## small monomeric GTPase (KRAS), Macaca mulatta [F6SG80]

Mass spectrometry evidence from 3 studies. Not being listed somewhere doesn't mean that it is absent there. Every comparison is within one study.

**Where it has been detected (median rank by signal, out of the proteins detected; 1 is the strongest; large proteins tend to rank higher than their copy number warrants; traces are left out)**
- supramarginal gyrus  no. 350 of 6200 (1 study)
- hippocampus  no. 380 of 5800 (1 study)
- frontal pole  no. 410 of 6000 (1 study)
- superior temporal gyrus  no. 440 of 6000 (1 study)
- hypothalamus  no. 530 of 6100 (1 study)
- lung  no. 570 of 6200 (1 study)
- skin of back  no. 640 of 5300 (1 study)
- spleen  no. 890 of 6400 (1 study)
- cecum  no. 910 of 6500 (1 study)
- stomach  no. 930 of 6600 (1 study)
- ovary  no. 770 of 4400 (1 study)
- carotid artery  no. 790 of 4500 (1 study)
- thymus  no. 990 of 6800 (1 study)
- thyroid gland  no. 860 of 5000 (1 study)
- femoral vein  no. 720 of 3300 (1 study)
- aortic arch  no. 890 of 4800 (1 study)
- ileocecum  no. 940 of 5300 (1 study)
- uterus  no. 920 of 4800 (1 study)
- fallopian tube  no. 1100 of 6400 (1 study)
- pancreas  no. 1000 of 5300 (1 study)
- kidney  no. 1100 of 5900 (1 study)
- femoral artery  no. 840 of 3500 (1 study)
- entorhinal cortex  no. 570 of 1300 (1 study)
- pituitary gland  no. 1400 of 7200 (1 study)
- duodenum  no. 1200 of 5900 (1 study)
- primary visual cortex  no. 600 of 1200 (1 study)
- liver  no. 1200 of 4900 (1 study)
- facial skin  no. 1000 of 3400 (1 study)
- adrenal gland  no. 1500 of 7100 (1 study)
- dorsolateral prefrontal cortex  no. 620 of 1100 (1 study)
- heart  no. 1300 of 3300 (1 study)
- seminal plasma  no. 1000 of 1600 (1 study)